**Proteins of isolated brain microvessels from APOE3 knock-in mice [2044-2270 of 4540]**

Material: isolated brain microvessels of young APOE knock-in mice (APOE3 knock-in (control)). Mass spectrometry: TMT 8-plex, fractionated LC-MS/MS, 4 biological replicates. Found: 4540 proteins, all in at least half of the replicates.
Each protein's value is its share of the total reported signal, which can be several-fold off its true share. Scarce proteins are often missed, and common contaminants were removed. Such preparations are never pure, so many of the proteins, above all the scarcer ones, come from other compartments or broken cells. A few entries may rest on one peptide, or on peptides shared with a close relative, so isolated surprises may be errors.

Rank	Gene	Description	Amount (%)	Known location
2044	Phf24	PHD finger protein 24	0.012	
2045	Mapkapk2	MAP kinase-activated protein kinase 2	0.012	cytoplasm and nucleus
2046	Mier1	Mesoderm induction early response protein 1	0.012	nucleus
2047	Senp7	Sentrin-specific protease 7	0.012	cytoplasm
2048	Upf2	Regulator of nonsense transcripts 2	0.012	cytoplasm and perinuclear region
2049	Dad1	Dolichyl-diphosphooligosaccharide--protein glycosyltransferase subunit DAD1	0.012	endoplasmic reticulum
2050	Tax1bp3	Tax1-binding protein 3	0.012	cytoplasm and nucleus
2051	Ap3m1	AP-3 complex subunit mu-1	0.012	Golgi and cytoplasmic vesicle membrane
2052	Pals2	Protein PALS2	0.012	membrane
2053	Tex10	Testis-expressed protein 10	0.012	nucleus and nucleolus
2054	Arhgap23	Rho GTPase-activating protein 23	0.012	
2055	Scamp2	Secretory carrier-associated membrane protein 2	0.012	Golgi and recycling endosome membrane
2056	Cd151	CD151 antigen	0.012	cell membrane
2057	Lrrfip2	Leucine-rich repeat flightless-interacting protein 2	0.012	
2058	Paf1	RNA polymerase II-associated factor 1 homolog	0.012	nucleus
2059	Snx14	Sorting nexin-14	0.012	
2060	Cope	Coatomer subunit epsilon	0.012	cytoplasm and Golgi
2061	Rps12	Small ribosomal subunit protein eS12	0.012	nucleus and nucleolus
2062	Aifm2	Ferroptosis suppressor protein 1	0.012	lipid droplet and cell membrane
2063	Vps11	Vacuolar protein sorting-associated protein 11 homolog	0.012	late endosome membrane and lysosome
2064	Mpc1	Mitochondrial pyruvate carrier 1	0.012	mitochondrion
2065	Rps28	40S ribosomal protein S28	0.012	
2066	Mob4	MOB-like protein phocein	0.012	cytoplasm and perinuclear region
2067	Agpat5	1-acyl-sn-glycerol-3-phosphate acyltransferase epsilon	0.012	endoplasmic reticulum and nucleus
2068	Nek9	Serine/threonine-protein kinase Nek9	0.012	cytoplasm and nucleus
2069	Prpf19	Pre-mRNA-processing factor 19	0.012	nucleus and nucleoplasm
2070	Smarcb1	SWI/SNF-related matrix-associated actin-dependent regulator of chromatin subfamily B member 1	0.012	nucleus
2071	Pdap1	28 kDa heat- and acid-stable phosphoprotein	0.012	
2072	Nf2	Merlin	0.012	cell membrane and cell projection
2073	Npcd	Neuronal pentraxin chromo domain	0.012	
2074	Celf2	CUGBP Elav-like family member 2	0.012	nucleus and cytoplasm
2075	Mapt	Microtubule-associated protein tau	0.012	cytoplasm and cytosol
2076	Nxpe4	NXPE family member 4	0.012	secreted
2077	Txn	Thioredoxin	0.012	nucleus and cytoplasm
2078	Znf326	DBIRD complex subunit ZNF326	0.012	nucleus
2079	Nap1l4	Nucleosome assembly protein 1-like 4	0.012	nucleus and cytoplasm
2080	Pgp	Glycerol-3-phosphate phosphatase	0.012	
2081	Serpina3k	Serine (or cysteine) peptidase inhibitor, clade A, member 3K	0.012	
2082	Dcn	Decorin	0.012	secreted and extracellular space
2083	Mrpl15	Large ribosomal subunit protein uL15m	0.012	mitochondrion
2084	Cog6	Conserved oligomeric Golgi complex subunit 6	0.012	Golgi
2085	Gsk3b	Glycogen synthase kinase-3 beta	0.012	
2086	Tp53bp1	TP53-binding protein 1	0.012	nucleus and chromosome
2087	Lcp1	Plastin-2	0.012	cytoplasm and cytoskeleton
2088	Pacsin3	Protein kinase C and casein kinase II substrate protein 3	0.012	cytoplasm and cell membrane
2089	Gps2	G protein pathway suppressor 2	0.012	nucleus and mitochondrion
2090	Pak2	Serine/threonine-protein kinase PAK 2	0.012	cytoplasm and nucleus
2091	Xxylt1	Xyloside xylosyltransferase 1	0.012	endoplasmic reticulum
2092	Dpysl4	Dihydropyrimidinase-related protein 4	0.012	cytoplasm
2093	Chmp5	Charged multivesicular body protein 5	0.012	cytoplasm and cytosol
2094	Bpnt2	Golgi-resident adenosine 3',5'-bisphosphate 3'-phosphatase	0.012	Golgi
2095	Gbp3	Guanylate-binding protein 3	0.012	cytoplasm and perinuclear region
2096	Acsbg1	Long-chain-fatty-acid--CoA ligase ACSBG1	0.012	cytoplasm and cytoplasmic vesicle
2097	Inpp1	Inositol polyphosphate 1-phosphatase	0.012	
2098	Usp25	Ubiquitin carboxyl-terminal hydrolase 25	0.012	cytoplasm and nucleus
2099	Slc9a6	Sodium/hydrogen exchanger 6	0.012	endosome membrane and recycling endosome membrane
2100	Unc93b1	Protein unc-93 homolog B1	0.012	
2101	Dkc1	H/ACA ribonucleoprotein complex subunit DKC1	0.012	nucleus and nucleolus
2102	Dnajc5	DnaJ (Hsp40) homolog, subfamily C, member 5, isoform CRA_b	0.012	
2103	Gpcpd1	Glycerophosphocholine phosphodiesterase GPCPD1	0.012	cytoplasm and cytosol
2104	Glul	Glutamine synthetase	0.012	cytoplasm and cytosol
2105	Aldh1l1	Cytosolic 10-formyltetrahydrofolate dehydrogenase	0.012	cytoplasm and cytosol
2106	Grk2	Beta-adrenergic receptor kinase 1	0.012	cytoplasm and cell membrane
2107	Ubap2l	Ubiquitin-associated protein 2-like	0.012	nucleus and chromosome
2108	Hebp1	Heme-binding protein 1	0.012	cytoplasm
2109	Aldh1a1	Aldehyde dehydrogenase 1A1	0.012	cytoplasm and cytosol
2110	Znfx1	NFX1-type zinc finger-containing protein 1	0.012	mitochondrion and cytoplasm
2111	Ephb4	Ephrin type-B receptor 4	0.012	cell membrane
2112	Kctd10	BTB/POZ domain-containing adapter for CUL3-mediated RhoA degradation protein 3	0.011	nucleus
2113	Erlin1	Erlin-1	0.011	endoplasmic reticulum
2114	Spcs2	Signal peptidase complex subunit 2	0.011	
2115	Mogs	Mannosyl-oligosaccharide glucosidase	0.011	endoplasmic reticulum
2116	Abcb1b	ATP-dependent translocase ABCB1	0.011	cell membrane and apical cell membrane
2117	Emc7	Endoplasmic reticulum membrane protein complex subunit 7	0.011	endoplasmic reticulum
2118	Stx4	Syntaxin-4	0.011	cell membrane and cell projection
2119	Dnajb12	DnaJ homolog subfamily B member 12	0.011	endoplasmic reticulum and nucleus
2120	Mfsd2a	Sodium-dependent lysophosphatidylcholine symporter 1	0.011	cell membrane and endoplasmic reticulum
2121	Dbnl	Drebrin-like protein	0.011	cytoplasm and cytoskeleton
2122	Oxsr1	Serine/threonine-protein kinase OSR1	0.011	cytoplasm
2123	Specc1l	Cytospin-A	0.011	cytoplasm and cytoskeleton
2124	Rab11fip2	Rab11 family-interacting protein 2	0.011	cell membrane and recycling endosome membrane
2125	Lnpep	Leucyl-cystinyl aminopeptidase	0.011	cell membrane and endomembrane system
2126	Sparc	SPARC	0.011	secreted and extracellular space
2127	Tpi1	Triosephosphate isomerase	0.011	cytoplasm
2128	Ndufa1	NADH dehydrogenase [ubiquinone] 1 alpha subcomplex subunit 1	0.011	mitochondrion
2129	Rap2c	Ras-related protein Rap-2c	0.011	cytoplasm and recycling endosome membrane
2130	Ctnnbip1	Beta-catenin-interacting protein 1	0.011	cytoplasm and nucleus
2131	Bzw1	eIF5-mimic protein 2	0.011	
2132	Rpl37	Large ribosomal subunit protein eL37	0.011	cytoplasm
2133	Arhgef15	Rho guanine nucleotide exchange factor 15	0.011	cell projection and dendrite
2134	Wwc2	Protein WWC2	0.011	cytoplasm and cytosol
2135	RO60	RNA-binding protein Ro60	0.011	cytoplasm
2136	Camlg	Guided entry of tail-anchored proteins factor CAMLG	0.011	endoplasmic reticulum
2137	Mrpl19	Large ribosomal subunit protein bL19m	0.011	mitochondrion
2138	Rtn4	Reticulon-4	0.011	endoplasmic reticulum and cell membrane
2139	Ube4a	Ubiquitin conjugation factor E4 A	0.011	cytoplasm
2140	Kif3b	Kinesin-like protein KIF3B	0.011	cytoplasm and cytoskeleton
2141	Eif3m	Eukaryotic translation initiation factor 3 subunit M	0.011	cytoplasm
2142	Basp1	Brain acid soluble protein 1	0.011	cell membrane and cell projection
2143	Plp2	Proteolipid protein 2	0.011	membrane
2144	Srsf11	Serine/arginine-rich-splicing factor 11	0.011	
2145	Lsm2	U6 snRNA-associated Sm-like protein LSm2	0.011	nucleus
2146	Dnaja4	DnaJ homolog subfamily A member 4	0.011	membrane
2147	Parp14	Protein mono-ADP-ribosyltransferase PARP14	0.011	nucleus and cytoplasm
2148	Ehd3	EH domain-containing protein 3	0.011	recycling endosome membrane and cell membrane
2149	Cdh2	Cadherin-2	0.011	cell membrane and sarcolemma
2150	Ssr3	Translocon-associated protein subunit gamma	0.011	endoplasmic reticulum
2151	Frmd8	FERM domain-containing protein 8	0.011	cytoplasm and cytosol
2152	Cep135	Centrosomal protein of 135 kDa	0.011	cytoplasm and cytoskeleton
2153	Slc35f6	Solute carrier family 35 member F6	0.011	mitochondrion and lysosome
2154	Coro7	Coronin-7	0.011	Golgi and cytoplasmic vesicle
2155	Znf622	Cytoplasmic 60S subunit biogenesis factor ZNF622	0.011	cytoplasm and nucleus
2156	Xrcc4	DNA repair protein XRCC4	0.011	nucleus and chromosome
2157	Dhrs7b	Dehydrogenase/reductase SDR family member 7B	0.011	endoplasmic reticulum
2158	Naga	Alpha-N-acetylgalactosaminidase	0.011	lysosome
2159	Golm1	Golgi membrane protein 1	0.011	Golgi
2160	Babam2	BRISC and BRCA1-A complex member 2	0.011	cytoplasm and nucleus
2161	P3h1	Prolyl 3-hydroxylase 1	0.011	endoplasmic reticulum and secreted
2162	Ahsa1	Activator of 90 kDa heat shock protein ATPase homolog 1	0.011	cytoplasm and cytosol
2163	RtcA	RNA 3'-terminal phosphate cyclase	0.011	nucleus and nucleoplasm
2164	Hfe	Hereditary hemochromatosis protein homolog	0.011	cell membrane
2165	Coro1c	Coronin-1C	0.011	cell membrane and cell projection
2166	Nup188	Nucleoporin NUP188	0.011	nucleus and nuclear pore complex
2167	Tmem109	Voltage-gated monoatomic cation channel TMEM109	0.011	nucleus and endoplasmic reticulum
2168	Ccdc22	Coiled-coil domain-containing protein 22	0.011	endosome and cytoplasm
2169	Akap8	A-kinase anchor protein 8	0.011	nucleus and nucleolus
2170	Sf3b6	Splicing factor 3B subunit 6	0.011	nucleus
2171	Sp110	Sp110 nuclear body protein	0.011	nucleus
2172	Tapbp	Tapasin	0.011	endoplasmic reticulum
2173	B4galt4	Beta-1,4-galactosyltransferase 4	0.011	Golgi and secreted
2174	Sin3a	Paired amphipathic helix protein Sin3a	0.011	nucleus and nucleolus
2175	Mrc2	C-type mannose receptor 2	0.011	membrane
2176	Hibadh	3-hydroxyisobutyrate dehydrogenase, mitochondrial	0.011	mitochondrion
2177	Atp2b2	Plasma membrane calcium-transporting ATPase 2	0.011	cell membrane and apical cell membrane
2178	1700021F05Rik	Protein 1700021F05Rik	0.011	
2179	Slc12a7	Solute carrier family 12 member 7	0.011	cell membrane
2180	Pa2g4	Proliferation-associated protein 2G4	0.011	cytoplasm and nucleus
2181	Nelfcd	Negative elongation factor D	0.011	nucleus
2182	F11r	Junctional adhesion molecule A	0.011	cell junction and tight junction
2183	Caskin2	Caskin-2	0.011	cytoplasm
2184	Selenom	Selenoprotein M	0.011	cytoplasm and perinuclear region
2185	Gpx7	Glutathione peroxidase 7	0.011	secreted
2186	Emc2	ER membrane protein complex subunit 2	0.011	endoplasmic reticulum
2187	Rbm22	Pre-mRNA-splicing factor RBM22	0.011	nucleus and cytoplasm
2188	Idh3g	Isocitrate dehydrogenase [NAD] subunit gamma 1, mitochondrial	0.011	mitochondrion
2189	Washc4	WASH complex subunit 4	0.011	early endosome
2190	Crkl	Crk-like protein	0.011	
2191	Pde4dip	Myomegalin	0.011	cytoplasm and cytoskeleton
2192	Dmtn	Dematin	0.011	cytoplasm and cytosol
2193	Sars1	Serine--tRNA ligase, cytoplasmic	0.011	cytoplasm and nucleus
2194	Anapc2	Anaphase-promoting complex subunit 2	0.011	
2195	Acox3	Peroxisomal acyl-coenzyme A oxidase 3	0.011	peroxisome
2196	Rbbp7	Histone-binding protein RBBP7	0.011	nucleus
2197	Cops3	COP9 signalosome complex subunit 3	0.011	cytoplasm and nucleus
2198	Zranb2	Zinc finger Ran-binding domain-containing protein 2	0.011	
2199	Erh	Enhancer of rudimentary homolog	0.011	nucleus
2200	Spcs3	Signal peptidase complex subunit 3	0.011	endoplasmic reticulum
2201	Gfm1	Elongation factor G, mitochondrial	0.011	mitochondrion
2202	Icam2	Intercellular adhesion molecule 2	0.011	membrane and cell projection
2203	Hars2	Histidine--tRNA ligase, mitochondrial	0.011	mitochondrion
2204	Nrxn2	Neurexin-2	0.011	presynaptic cell membrane
2205	Gbp9	Guanylate-binding protein 9	0.011	
2206	Gimap5	GTPase IMAP family member 5	0.011	lysosome and endosome
2207	F3	Tissue factor	0.011	membrane
2208	Gbp5	Guanylate-binding protein 5	0.011	cytoplasmic vesicle membrane and Golgi
2209	Plaa	Phospholipase A-2-activating protein	0.011	nucleus and cytoplasm
2210	Snu13	NHP2-like protein 1	0.011	nucleus and nucleolus
2211	Rcn1	Reticulocalbin-1	0.011	endoplasmic reticulum
2212	Pigt	GPI-anchor transamidase component PIGT	0.011	endoplasmic reticulum
2213	Lrrc47	Leucine-rich repeat-containing protein 47	0.011	
2214	Prkar1a	cAMP-dependent protein kinase type I-alpha regulatory subunit	0.011	cell membrane
2215	Hrc	Histidine rich calcium binding protein, isoform CRA_a	0.011	
2216	Phldb1	Pleckstrin homology-like domain family B member 1	0.011	
2217	Mettl24	Probable methyltransferase-like protein 24	0.011	secreted
2218	Tusc3	Dolichyl-diphosphooligosaccharide--protein glycosyltransferase subunit TUSC3	0.011	endoplasmic reticulum
2219	Capza2	F-actin-capping protein subunit alpha-2	0.011	
2220	Cr1l	Complement component receptor 1-like protein	0.011	membrane
2221	Vps13c	Intermembrane lipid transfer protein VPS13C	0.011	mitochondrion and lipid droplet
2222	Ppp1r8	Nuclear inhibitor of protein phosphatase 1	0.011	nucleus
2223	Ctsf	Cathepsin F	0.011	lysosome
2224	Pir	Pirin	0.011	nucleus and cytoplasm
2225	Oat	Ornithine aminotransferase, mitochondrial	0.011	mitochondrion
2226	Syap1	Synapse-associated protein 1	0.011	cytoplasm and perinuclear region
2227	Pnkp	Bifunctional polynucleotide phosphatase/kinase	0.011	nucleus
2228	Skic2	Superkiller complex protein 2	0.011	nucleus and cytoplasm
2229	Stam	Signal transducing adapter molecule 1	0.011	cytoplasm and early endosome membrane
2230	Sel1l	Protein sel-1 homolog 1	0.011	endoplasmic reticulum
2231	Ints3	Integrator complex subunit 3	0.011	nucleus and cytoplasm
2232	Herc2	E3 ubiquitin-protein ligase HERC2	0.011	cytoplasm and cytoskeleton
2233	Tpp2	Tripeptidyl-peptidase 2	0.011	cytoplasm and nucleus
2234	Pik3r4	Phosphoinositide 3-kinase regulatory subunit 4	0.011	late endosome and cytoplasmic vesicle
2235	Cab39	Calcium-binding protein 39	0.011	cytoplasm
2236	Hmgxb4	HMG box domain-containing 4	0.011	
2237	Rrp9	U3 small nucleolar RNA-interacting protein 2	0.011	nucleus and nucleolus
2238	Mndal	Myeloid cell nuclear differentiation antigen-like protein	0.011	nucleus
2239	Gda	Guanine deaminase	0.011	
2240	Mta1	Metastasis-associated protein MTA1	0.01	
2241	Naglu	Alpha-N-acetylglucosaminidase	0.01	
2242	Cnot9	CCR4-NOT transcription complex subunit 9	0.01	nucleus and cytoplasm
2243	Eif2b4	Translation initiation factor eIF2B subunit delta	0.01	cytoplasm and cytosol
2244	Myl4	Myosin light chain 4	0.01	
2245	Aqp1	Aquaporin-1	0.01	cell membrane
2246	Abr	Active breakpoint cluster region-related protein	0.01	cell projection and dendritic spine
2247	Tgfbi	Transforming growth factor-beta-induced protein ig-h3	0.01	secreted and extracellular space
2248	Arap3	Arf-GAP with Rho-GAP domain, ANK repeat and PH domain-containing protein 3	0.01	cytoplasm and cell membrane
2249	Nol9	Polynucleotide 5'-hydroxyl-kinase NOL9	0.01	nucleus and nucleolus
2250	Naca	Nascent polypeptide-associated complex subunit alpha, muscle-specific form	0.01	cytoplasm and nucleus
2251	Ptges2	Prostaglandin E synthase 2	0.01	Golgi and nucleus
2252	Puf60	Poly(U)-binding-splicing factor PUF60	0.01	nucleus
2253	Commd8	COMM domain-containing protein 8	0.01	cytoplasm and nucleus
2254	Serpine2	Glia-derived nexin	0.01	secreted and extracellular space
2255	Ak2	Adenylate kinase 2, mitochondrial	0.01	mitochondrion
2256	Abraxas2	BRISC complex subunit Abraxas 2	0.01	
2257	Ddi2	Protein DDI1 homolog 2	0.01	cytoplasm and cytosol
2258	Nrf1	Nrf1 protein	0.01	
2259	Zgpat	Zinc finger CCCH-type with G patch domain-containing protein	0.01	nucleus
2260	Lpp	Lipoma-preferred partner homolog	0.01	nucleus and cytoplasm
2261	Anp32e	Acidic leucine-rich nuclear phosphoprotein 32 family member E	0.01	cytoplasm and nucleus
2262	Itga3	Integrin alpha-3	0.01	cell membrane and cell projection
2263	Clic5	Chloride intracellular channel protein 5	0.01	Golgi and cytoplasm
2264	Dpysl3	Dihydropyrimidinase-related protein 3	0.01	cytoplasm and cell projection
2265	Rpl27	Large ribosomal subunit protein eL27	0.01	cytoplasm and cytosol
2266	Surf4	Surfeit locus protein 4	0.01	endoplasmic reticulum and Golgi
2267	Srsf10	Serine/arginine-rich splicing factor 10	0.01	nucleus
2268	Psmd10	26S proteasome non-ATPase regulatory subunit 10	0.01	cytoplasm and nucleus
2269	Tm9sf4	Transmembrane 9 superfamily member 4	0.01	membrane and Golgi
2270	Pitpnc1	Cytoplasmic phosphatidylinositol transfer protein 1	0.01	cytoplasm and nucleus